Trimeric intracellular cation channel type B (TMEM38B), Homo sapiens [Q9NVV0]

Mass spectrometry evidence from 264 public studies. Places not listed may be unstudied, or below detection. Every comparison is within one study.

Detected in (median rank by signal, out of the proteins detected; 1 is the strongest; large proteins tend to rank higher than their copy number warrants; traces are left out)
- blastocyst — no. 960 of 5800 (1 study)
- OV231 cells — no. 1200 of 7200 (1 study)
- sperm — no. 1200 of 3200 (6 studies, 370 to 1800)
- T-REx-293 cells — no. 2000 of 7100 (2 studies, 930 to 3100)
- type 2 skeletal muscle fibers — no. 1100 of 1900 (1 study)
- skeletal muscle — no. 1400 of 3000 (7 studies, 1100 to 2500)
- myocardium — no. 2000 of 6000 (1 study)
- OV81.2 cells — no. 2200 of 7200 (1 study)
- H441 cells — no. 2300 of 7600 (1 study)
- SK-MEL-239 cells — no. 1900 of 4700 (1 study)
- Merkel cell carcinoma xenograft tumor (Homo sapiens with Mus musculus) — no. 2800 of 11000 (1 study)
- monocyte-derived macrophages — no. 2200 of 5700 (3 studies, 2000 to 3900)
- H460 cells — no. 2400 of 6500 (1 study)
- 22Rv1 cells — no. 2400 of 6300 (4 studies, 1200 to 4500)
- Huh7 cells (Homo sapiens with MERS coronavirus) — no. 2600 of 6900 (1 study)
- Huh7 cells — no. 2700 of 7400 (5 studies, 1800 to 5800)
- Huh7 cells (Homo sapiens with Severe acute respiratory syndrome coronavirus 2) — no. 2800 of 7600 (1 study)
- heart — no. 2100 of 4300 (2 studies, 1800 to 2400)
- SK-N-BE(2) cells — no. 2800 of 7600 (1 study)
- microglia — no. 2800 of 7200 (1 study)
- skeletal muscle fibers — no. 1700 of 2400 (1 study)
- LNCaP cells — no. 2800 of 6600 (3 studies, 1700 to 5800)
- 293T cells — no. 3000 of 7600 (1 study)
- soleus muscle — no. 2400 of 4700 (2 studies, 1800 to 3000)
- 293T cells (Homo sapiens with Severe acute respiratory syndrome coronavirus 2) — no. 3200 of 7600 (1 study)
- RKO cells — no. 3100 of 7100 (4 studies, 2900 to 4100)
- adrenal gland — no. 3100 of 6900 (2 studies, 2500 to 3800)
- CD4+ T cells — no. 3300 of 7700 (1 study)
- SK-MEL-28 cells — no. 2100 of 3100 (1 study)
- HEK293 Flp-In cells — no. 3400 of 8400 (1 study)
- DU145 cells — no. 2900 of 6000 (1 study)
- HEK293T cells — no. 3000 of 6300 (19 studies, middle half 2500 to 3900)
- muscle-tendon tissue — no. 2100 of 3000 (1 study)
- BLM cells — no. 3300 of 7700 (1 study)
- OE19 cells — no. 2200 of 3200 (1 study)
- PSN1 cells — no. 3600 of 8900 (1 study)
- iPSC-derived midbrain progenitor cells — no. 3100 of 6700 (1 study)
- HL-60 cells — no. 2900 of 5700 (1 study)
- A375R cells — no. 2900 of 5600 (1 study)
- SaOS-2 cells — no. 3300 of 7000 (1 study)
- embryonic stem cells — no. 3300 of 7200 (1 study)
- A375 cells — no. 3500 of 8000 (3 studies, 2800 to 5700)
- LS174T cells — no. 3100 of 6000 (1 study)
- Huh7 cells (Homo sapiens with SARS coronavirus) — no. 3200 of 6500 (1 study)
- KM12 cells — no. 3300 of 6700 (1 study)
- MIA PaCa-2 cells — no. 3400 of 7000 (3 studies, 2900 to 4200)
- HEK293 cells — no. 3500 of 7100 (24 studies, middle half 2700 to 4400)
- MM6 cells — no. 3200 of 5900 (1 study)
- heart left ventricle — no. 3400 of 6800 (2 studies, 3300 to 3500)
- prostate cancer cells — no. 3800 of 8400 (2 studies, 3400 to 4200)
- cerebral organoids — no. 3500 of 7200 (2 studies, 1900 to 5100)
- K562 cells — no. 3600 of 7300 (9 studies, middle half 3200 to 4600)
- pancreatic cancer cells — no. 3500 of 7000 (2 studies, 3100 to 3900)
- LNCaP AI cells — no. 3400 of 6700 (1 study)
- LPS141 cells — no. 3800 of 8200 (1 study)
- RD cells — no. 3700 of 7700 (2 studies, 3300 to 4100)
- A549 cells — no. 3700 of 7600 (8 studies, middle half 2800 to 5800)
- interventricular septum — no. 3100 of 5400 (1 study)
- SK-MEL-2 cells — no. 3500 of 6600 (1 study)
- HMy2.C1R cells — no. 3800 of 7700 (1 study)
- retinal pigment epithelium — no. 3600 of 7100 (1 study)
- GP2d cells — no. 3400 of 6200 (1 study)
- Caco-2 cells — no. 2900 of 4500 (5 studies, 1600 to 4800)
- JJN-3 cells — no. 4000 of 8400 (1 study)
- Jurkat cells — no. 3800 of 7500 (5 studies, 2900 to 5700)
- testis — no. 3300 of 5700 (1 study)
- anterior lens capsule — no. 3200 of 5500 (1 study)
- PEO1 cells — no. 3500 of 6300 (1 study)
- articular chondrocytes — no. 3700 of 7200 (1 study)
- Flp-In T-REx 293 cells — no. 4000 of 8300 (1 study)
- NCI-H1975 cells — no. 3900 of 7900 (1 study)
- PC-3 cells — no. 3800 of 7200 (4 studies, 2600 to 5100)
- prostate cancer organoids — no. 3800 of 7100 (1 study)
- THP-1 macrophages — no. 3400 of 5600 (2 studies, 3200 to 3600)
- cultured cancer cells — no. 4200 of 8300 (1 study)
- Mono-Mac-6 cells — no. 3500 of 6000 (1 study)
- MV4-11 cells — no. 4200 of 8400 (2 studies, 3000 to 5500)
- NCI-H929 cells — no. 4300 of 8500 (1 study)
- SNU-C5 cells (Homo sapiens with Escherichia coli) — no. 4400 of 9100 (1 study)
- A549 cells (Homo sapiens with Influenza B virus) — no. 3400 of 5300 (1 study)
- ML-2 cells — no. 3600 of 5800 (1 study)
- A549-ACE2 cells (Homo sapiens with Severe acute respiratory syndrome coronavirus 2) — no. 3700 of 6300 (1 study)
- A549-ACE2 cells — no. 3700 of 6300 (1 study)
- OECM-1 cells — no. 3800 of 6700 (1 study)
- SNU-C5 cells — no. 4200 of 8000 (1 study)
- U1 cells (Homo sapiens with Human immunodeficiency virus 1) — no. 3800 of 6400 (1 study)
- BE(2)-C cells — no. 4100 of 7400 (1 study)
- mobilized peripheral blood CD34+ cells — no. 4300 of 8300 (1 study)
- MDA-MB-468 cells — no. 3900 of 6700 (1 study)
- U937 cells — no. 3700 of 6100 (4 studies, 3400 to 4000)
- MDA-MB-231 cells — no. 4400 of 8500 (6 studies, 2800 to 6100)
- GAMG cells — no. 4100 of 7400 (1 study)
- kidney cortex — no. 3800 of 6200 (1 study)
- HAP1 cells — no. 4100 of 7100 (7 studies, 3800 to 5100)
- IMR-90 cells — no. 4500 of 8500 (1 study)
- jejunal enteroids — no. 4000 of 6700 (1 study)
- WM239A cells — no. 4100 of 7100 (1 study)
- glioma stem cells — no. 4500 of 8500 (2 studies, 2700 to 6300)
- colorectal cancer organoids — no. 3900 of 6200 (1 study)
- SW1463 cells — no. 4600 of 8600 (1 study)
- U-87 MG cells — no. 4400 of 7900 (2 studies)
- SK-MEL-147 cells — no. 4400 of 8000 (1 study)
- fibroblasts — no. 4400 of 7600 (1 study)
- Kasumi-1 cells — no. 3900 of 5900 (1 study)
- proximal tubular epithelial cells — no. 4000 of 6400 (1 study)
- left ventricle — no. 4100 of 6700 (2 studies, 3900 to 4300)
- PLB-985 cells — no. 3900 of 5900 (1 study)
- colorectal tumor — no. 5100 of 10000 (1 study)
- KG-1 cells — no. 4000 of 6000 (1 study)
- jejunal mucosa — no. 4100 of 6400 (1 study)
- NCI-H2030 cells — no. 4600 of 7900 (1 study)
- THP-1 cells — no. 4000 of 6000 (1 study)
- Caco-2 cells (Homo sapiens with Severe acute respiratory syndrome coronavirus 2) — no. 4000 of 5900 (2 studies, 3100 to 4900)
- KG-1a cells — no. 4000 of 6000 (1 study)
- jejunal enterocytes — no. 4100 of 6200 (1 study)
- KM12SM cells — no. 4300 of 6700 (1 study)
- HCT116 cells — no. 4700 of 7800 (5 studies, 3300 to 5500)
- A431 cells — no. 4800 of 8000 (2 studies, 4500 to 5100)
- patient-derived tumoroids — no. 4400 of 6600 (1 study)
- iPSC-derived macrophages — no. 5200 of 9100 (1 study)
- HepG2 cells — no. 4800 of 7800 (12 studies, middle half 3000 to 5000)
- OVCAR-3 cells — no. 5100 of 8700 (2 studies, 3400 to 6700)
- MCF-7 cells — no. 4900 of 8000 (5 studies, 2700 to 5500)
- cervical squamous cell carcinoma cells — no. 4400 of 6300 (1 study)
- Calu-3 cells — no. 4800 of 7400 (2 studies, 4700 to 4800)
- SUM159PT cells — no. 4800 of 7200 (1 study)
- SW620 cells — no. 5000 of 7900 (1 study)
- DLD-1 cells — no. 5400 of 9300 (2 studies, 4200 to 6700)
- HT-1080 cells — no. 5100 of 8200 (1 study)
- SW480 cells — no. 5000 of 7900 (5 studies, 3800 to 5000)
- A549 cells (Homo sapiens with Influenza A virus) — no. 4800 of 7100 (2 studies, 3800 to 5700)
- head and neck squamous cell carcinoma tumor — no. 5500 of 9200 (1 study)
- NCI-H660 cells — no. 5700 of 9500 (1 study)
- trophectoderm-like cells — no. 5400 of 8600 (1 study)
- Calu-3 cells (Homo sapiens with Severe acute respiratory syndrome coronavirus 2) — no. 5100 of 7500 (2 studies, 4800 to 5300)
- leukemic stem/progenitor cells — no. 5200 of 7800 (1 study)
- U2OS cells — no. 5400 of 8300 (4 studies, 4500 to 6800)
- LS1034 cells — no. 5300 of 7900 (1 study)
- MEG-01 cells — no. 5200 of 7400 (1 study)
- KBM-7 cells — no. 5200 of 7500 (1 study)
- PANC-1 cells — no. 5600 of 8600 (1 study)
- induced pluripotent stem cells — no. 5500 of 7900 (3 studies, 3400 to 6600)
- D283 Med cells — no. 6100 of 9600 (1 study)
- NALM-6 cells — no. 5600 of 8100 (1 study)
- SH-SY5Y cells — no. 5800 of 8400 (3 studies, 4200 to 5900)
- HT-29 cells — no. 6200 of 9100 (3 studies, 1600 to 6700)

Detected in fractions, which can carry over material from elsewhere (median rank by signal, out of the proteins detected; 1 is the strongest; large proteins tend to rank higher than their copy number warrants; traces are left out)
- HEK293T cells, REEP5-positive ER membrane vesicles — no. 380 of 3700 (1 study)
- Caco-2 cells, membranes — no. 620 of 2600 (1 study)
- rhabdomyosarcoma cells, membranes — no. 920 of 4500 (1 study)
- A549 cells, late endosomes (Homo sapiens with Influenza A virus) — no. 1300 of 7200 (1 study)
- A549 cells, early endosomes (Homo sapiens with Influenza A virus) — no. 1500 of 7400 (1 study)
- HEK293F cells, cytoplasm — no. 1400 of 5700 (1 study)

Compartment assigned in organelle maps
- endoplasmic reticulum — Flp-In 293 cells, MRC-5 cells, fibroblasts, U2OS cells, HEK293 cells, CFBE41o- cells
- endoplasmic reticulum, including peroxisome — HCC827 cells, NCI-H322 cells, U251 cells

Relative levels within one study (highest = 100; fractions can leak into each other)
- central nervous system cancer cell lines 100, liver cancer cell lines 78, biliary tract cancer cell lines 68, upper aerodigestive tract cancer cell lines 68, down to haematopoietic and lymphoid cancer cell lines 34
- SK-BR-3 cells 100, MCF7 cells 91, HCC70 cells 85, HCC1954 cells 82, down to BT-549 cells 50
- T47D cells 100, BT-20 cells 87, HCC38 cells 81, MCF7 cells 81, down to HCC1419 cells 52
- RKO cells 100, HT-29 cells 33, induced pluripotent stem cells 19
- MM1 cells 100, HL-60 cells 88, MM6 cells 76, ML-2 cells 58, down to EOL-1 cells 14
- G-361 cells 100, SK-MEL-3 cells 50, RPMI-7951 cells 39, SK-MEL-1 cells 39, down to A375 cells 18
- Jurkat cells 100, HPB-ALL cells 95, KARPAS-45 cells 91, REH cells 89, down to Kasumi-10 cells 21
- Caco-2 cells membranes 100, SK-BR-3 cells membranes 24, PNT2 cells membranes 11
- Jurkat cells 100, BLM cells 80, SK-MEL-2 cells 75, MCF7 cells 73, down to NCI-H2030 cells 40
- GIN8 cells 100, GIN31 cells 65, GIN28 cells 47
- GIN8 cells membranes 100, GIN31 cells membranes 83
- NOMO-1 cells 100, K562 cells 64, MOLM-16 cells 27
- fractions of HEK293T cells: REEP5-positive ER membrane vesicles 100, microsomes 9, whole 3
- fractions of HEK293T cells: SEC61b-positive ER membrane vesicles 100, microsomes 11, whole 4
- fractions of MDA-MB-231 cells: motile vesicles 100, large extracellular vesicles 63, blebbisomes 43

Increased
- 3D culture vs 2D adherent culture, control shGFP cells [human A673 Ewing sarcoma cells]: 1.3× (n=3)
- adrenocortical tumour vs normal adrenal tissue [adrenal gland tissue from children]: 1.8× (n=32)
- cortical organoids (IDMA medium) vs undifferentiated iPSCs [10-week cortical organoids differentiated from human induced pluripotent stem cells vs human induced pluripotent stem cells (UCLiOO017-A-1 line)]: quantified only in IDMA organoid (n=3)
- Torin plus ATR inhibitor vs Torin alone [cultured human cells (FamC set)]: 1.4× (n=4)
- embryoid bodies vs iPSCs [embryoid bodies differentiated from human hi12 iPSCs vs human hi12 induced pluripotent stem cells]: 1.6× (n=3)
- embryoid body differentiation vs undifferentiated stem cells [embryoid bodies differentiated from human H9 embryonic stem cells vs human H9 embryonic stem cells]: 1.6× (n=3)
- BRG1 knockout after 8 months vs early time point [human HCT116 colorectal cancer cells]: 1.4× (n=2)
- replicative senescent vs proliferative, both ATP-supplemented [NP-40-insoluble fraction of human IMR90 lung fibroblasts]: 2.7× (n=4)
- Inflachromene (5 days) vs untreated [proliferative early-passage human IMR90 lung fibroblasts]: 1.9× (n=3)
- day 1 vs day 0 of neuronal differentiation [H9 human embryonic stem cells differentiating into induced neurons by NGN2 induction]: 3.1× (n=2)
- day 2 vs day 0 of neuronal differentiation [H9 human embryonic stem cells differentiating into induced neurons by NGN2 induction]: 4.5× (n=2)
- day 4 vs day 0 of neuronal differentiation [H9 human embryonic stem cells differentiating into induced neurons by NGN2 induction]: 4.5× (n=2)
- day 6 vs day 0 of neuronal differentiation [H9 human embryonic stem cells differentiating into induced neurons by NGN2 induction]: 4.5× (n=2); this study has 3 more such comparisons
- day 4 of differentiation vs day 0 iPSCs [human Ff-I01 iPSCs differentiated into hepatocyte-like cells in 2D culture]: 2.2× (n=2)
- day 7 of differentiation vs day 0 iPSCs [human Ff-I01 iPSCs differentiated into hepatocyte-like cells in 2D culture]: 4.4× (n=3)
- day 9 of differentiation vs day 0 iPSCs [human Ff-I01 iPSCs differentiated into hepatocyte-like cells in 2D culture]: 3.1× (n=3)
- day 11 of differentiation vs day 0 iPSCs [human Ff-I01 iPSCs differentiated into hepatocyte-like cells in 2D culture]: 3.9× (n=3)
- day 13 of differentiation vs day 0 iPSCs [human Ff-I01 iPSCs differentiated into hepatocyte-like cells in 2D culture]: 3.8× (n=3)
- heat shock (2 h recovery) vs mock shock [NP-40-soluble proteins of human K562 cells]: 1.4× (n=3)
- differentiation day 2 (48 h) vs proliferating myoblasts (day -1) [immortalized human KM155C25 skeletal muscle satellite cells]: 1.6× (n=3)
- differentiation day 3 (72 h) vs proliferating myoblasts (day -1) [immortalized human KM155C25 skeletal muscle satellite cells]: 2.9× (n=3)
- differentiation day 4 (96 h) vs proliferating myoblasts (day -1) [immortalized human KM155C25 skeletal muscle satellite cells]: 4.1× (n=3)
- hepatocellular carcinoma tumor vs adjacent non-tumorous liver [immune cell-depleted cell pellets (tumor, hepatocyte and stromal cells) from liver tissue of patients with hepatocellular carcinoma]: 2.6× (n=29)
- CL1-5 cell line vs CL1-0 cell line [membrane proteins from human lung adenocarcinoma cell lines]: 1.7× (n=3)
- large cell neuroendocrine carcinoma vs adenocarcinoma [early-stage non-small cell lung cancer tumours]: 1.3× (n=10)
- 3T3-L1A-derived extracellular vesicles (2 µg/ml, 48 h) vs untreated [human MCF-7 breast cancer cells]: 1.8× (n=9)
- tamoxifen-resistant (TAMR) cells with 4-hydroxytamoxifen vs parental cells in normal medium [human MCF7 breast cancer cells]: 1.6× (n=3)
- M1 polarization (LPS + IFN-gamma) vs M2 polarization (IL-4 + IL-13) [in vitro polarized macrophages derived from blood monocytes of healthy donors]: 1.9× (n=3)
- JWJ-01-306 (5 days) vs DMSO [human pancreatic ductal adenocarcinoma cells]: 1.8× (n=3)
- 5 uM brequinar (7 days) vs DMSO [human PaTu-8902 pancreatic cancer cells]: 1.4× (n=3)
- rosiglitazone vs DMSO (8 days) [in vitro differentiated human SGBS adipocytes]: 2× (n=3)
- 10 µM TBBPA vs DMSO (8 days) [in vitro differentiated human SGBS adipocytes]: 2× (n=4)
- 10 µM TCBPA vs DMSO (8 days) [in vitro differentiated human SGBS adipocytes]: 1.6× (n=4)
- differentiation for 10 days vs undifferentiated, wild type [human SH-SY5Y neuroblastoma cells]: 2× (n=3)
- 4 days vs 0 min of differentiation [human pluripotent stem cells differentiating into cerebral organoids]: 1.8× (n=4)
- 8 days vs 0 min of differentiation [human pluripotent stem cells differentiating into cerebral organoids]: 1.8× (n=4)
- 2% DMSO vs N2B27 medium without DMSO [human naive pluripotent stem cells differentiated in 2D culture toward trophectoderm]: 1.8×
- TBXT-inhibiting DARPin D4 vs control DARPin E3_5, both with non-targeting sgRNA [human UM-Chor1 chordoma cells expressing Cas9]: 1.6× (n=3)

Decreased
- Torin vs DMSO [cultured human cells (FamC set)]: 1.4× (n=4)
- 14 days on 3D PDMS scaffolds vs day 0 [CD34-positive hematopoietic stem cells from mobilized peripheral blood of healthy donors, expanded in vitro]: 2× (n=4)
- day 21 of differentiation vs day 0 iPSCs [human Ff-I01 iPSCs differentiated into hepatocyte-like cells in 2D culture]: 6.5× (n=3)
- chronic BRAF-inhibitor resistant vs parental, both DMSO-treated [human K029A melanoma cells]: 1.5× (n=3)
- 10 nM R1881 vs ethanol vehicle [human LNCaP cells grown in charcoal-stripped serum medium]: 2.4× (n=3)
- palbociclib (7 days) vs DMSO, in serum-containing medium [human MDA-MB-231 breast cancer cells]: 1.4× (n=2)
- PC3 prostate cancer cells vs benign RWPE-1 cells, both in MEM [human PC3 prostate cancer cells vs human RWPE-1 benign prostate epithelial cells]: 2× (n=3)
- STAU1 knockdown vs control [human RD embryonal rhabdomyosarcoma cells]: 1.9× (n=3)
- 48 h after enzymatic dissociation vs undissociated monolayer [human induced pluripotent stem cell-derived retinal pigment epithelium monolayers]: 1.5× (n=3)
- long-term endurance training vs untrained, in men [vastus lateralis skeletal muscle of adult men]: 1.4× (n=9)
- etoposide-resistant WERI-ETOR vs parental WERI-RB1 [human WERI-RB1 retinoblastoma cells]: 1.9× (n=5)

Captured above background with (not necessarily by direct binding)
- TurboID-KCNK3 pull-down vs YFP or empty-vector control [streptavidin pull-downs of biotinylated proteins from human cells expressing TurboID constructs]: quantified only in TurboID-KCNK3 (n=4)
- TXNDC15-GFP pull-down vs control IP [GFP pull-downs from human cultured epithelial cells]: 170× (n=2)
- TurboID-NUDT5 vs TurboID-GFP [streptavidin pull-downs from human HEK293 Flp-In cells expressing doxycycline-induced TurboID-NUDT5, grown with adenosine and biotin vs streptavidin pull-downs from human HEK293 Flp-In cells expressing doxycycline-induced TurboID-GFP, grown with adenosine and biotin]: 2.1× (n=3)
- EMC1-myc (Bpa variants) pull-down vs empty vector control [anti-myc pull-downs from human HEK293T cells]: 7.9× (n=4)
- ER-tag anti-HA IP vs control-tag IP [human HEK293T cells expressing EMC3-mScarlet epitope-tag constructs]: quantified only in ER IP (n=3)
- TurboID-TMEM120A vs TurboID-NES [streptavidin pull-downs from ER membrane fractions of human HEK293T cells treated with oleic acid]: 5× (n=3)
- wild-type envelope pull-down vs control pull-down [anti-FLAG pull-downs from human Huh7 cells expressing FLAG-tagged dengue virus envelope protein]: quantified only in Huh7 WT E (n=3)
- E273T envelope pull-down vs control pull-down [anti-FLAG pull-downs from human Huh7 cells expressing FLAG-tagged dengue virus envelope protein]: quantified only in Huh7 E273T (n=3)
- StcE E447D pull-down vs unenriched lysate [StcE E447D mucin pull-downs from human K562 leukemia cell lysate vs human K562 leukemia cell lysate]: 13× (n=3)
- NS2A BioID vs negative control [BioID proximity-labelled proteins from human T-REx HEK293 cells]: 13× (n=3)
- NS2B BioID vs negative control [BioID proximity-labelled proteins from human T-REx HEK293 cells]: 32× (n=4)
- NS4A BioID vs negative control [BioID proximity-labelled proteins from human T-REx HEK293 cells]: 25× (n=4)
- NS4B BioID vs negative control [BioID proximity-labelled proteins from human T-REx HEK293 cells]: 17× (n=4)

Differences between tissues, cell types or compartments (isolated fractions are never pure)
- membrane/organelle fraction vs cytosol, resting cells [Homo sapiens CD4+ T cells]: 4× higher (n=3)
- microsomes vs cell lysate [human HEK293T cells expressing cleavable epitope-tagged REEP5]: 2.8× higher (n=3)
- RKO cells vs iPSCs [Homo sapiens]: 5× higher (n=3)

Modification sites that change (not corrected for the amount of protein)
- S262 phosphorylation (Q9NVV0): cisplatin for 24 h vs untreated, V5 control cells [human OVCAR5 ovarian cancer cells]: 2.2× higher (n=4)